## TMAO

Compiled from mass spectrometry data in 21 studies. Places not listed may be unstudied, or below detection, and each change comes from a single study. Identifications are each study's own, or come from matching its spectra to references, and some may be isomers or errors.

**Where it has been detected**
  blood plasma (Homo sapiens) [4 studies]
  blood serum (Homo sapiens) [2 studies]
  liver (Mus musculus) [2 studies]
  blood serum (Mus musculus) [2 studies]
  blood serum (Bos taurus) [1 study]
  jejunum lumen (Homo sapiens) [1 study]
  tear fluid (Homo sapiens) [1 study]
  U2OS cells (Homo sapiens) [1 study]
  blood plasma (Mus musculus) [1 study]
  brain (Mus musculus) [1 study]
  lung airways (Mus musculus) [1 study]
  cecal contents (Mus musculus) [1 study]
  cecal contents (Mus musculus with Eggerthella lenta) [1 study]
  large intestine contents (Mus musculus) [1 study]
  large intestine contents (Mus musculus with Eggerthella lenta) [1 study]
  small intestine contents (Mus musculus) [1 study]
  small intestine contents (Mus musculus with Eggerthella lenta) [1 study]
  heart (Mus musculus) [1 study]
  splenic Tfh cells (Mus musculus) [1 study]

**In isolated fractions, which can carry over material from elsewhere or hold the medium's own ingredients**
  HEC-1-A cells, culture medium (Streptococcus pyogenes with Homo sapiens) [1 study]
  reactor water, culture medium (microbial community) [1 study]

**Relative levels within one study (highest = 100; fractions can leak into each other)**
  Mus musculus: olfactory bulb 100, medulla 50, thalamus 49, midbrain 44, down to cerebellum 36

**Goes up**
  15% frankfurter diet vs chow control — serum of female Apc Min/+ mice — 2x (n=9)
  nitrite-containing frankfurter vs nitrite-free sausage diet — serum of female Apc Min/+ mice — 1.8x (n=9)
  house dust mite sensitization vs saline, filtered air — microdissected lung airways of adult male BALB/c mice — 1.6x (n=8)

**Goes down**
  daytime feeding vs night feeding, collected at ZT23 — liver of adult male C57BL/6 mice — 3.3x (n=3)
  no added ammonium vs 3 g/L ammonium, both with 160 mg/L CTAB at high oxygen pressure — filtered water from membrane biofilm reactors degrading CTAB, composite and polypropylene membranes pooled — 2.8x (n=6)

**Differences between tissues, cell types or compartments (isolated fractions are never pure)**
  olfactory bulb vs cerebral cortex — brain regions of 92-week-old wild-type C57BL/6N mice — 2.5x higher (n=15)